## hars, Histidine--tRNA ligase in Danio rerio [E9QI36]

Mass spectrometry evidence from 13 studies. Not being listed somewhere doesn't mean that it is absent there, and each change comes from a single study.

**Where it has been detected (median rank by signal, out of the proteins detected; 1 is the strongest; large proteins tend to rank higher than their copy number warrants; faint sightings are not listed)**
- PAC2 cells	no. 230 of 6400 (1 study)
- embryo	no. 370 of 5700 (2 studies, 320 to 420)
- retina	no. 180 of 1300 (1 study)
- sperm	no. 690 of 4700 (1 study)
- brain	no. 290 of 800 (1 study)
- gut	no. 250 of 480 (1 study)
- liver	no. 1200 of 5200 (1 study)
- larval trunk	no. 1500 of 5700 (1 study)
- larva	no. 1300 of 3700 (2 studies, 880 to 1700)
- atrium	no. 1800 of 5300 (1 study)
- ventricle	no. 1800 of 5000 (1 study)
- endothelial cells	no. 1200 of 2000 (1 study)

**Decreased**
- day 28 (late stationary phase) vs day 4 (early exponential phase), in zebrafish PAC2 embryonic cell line cultured cells: 1.9x (n=3)
- day 18 (early stationary phase) vs day 7 (mid-exponential phase), in zebrafish PAC2 embryonic cell line cultured cells: 1.6x (n=3)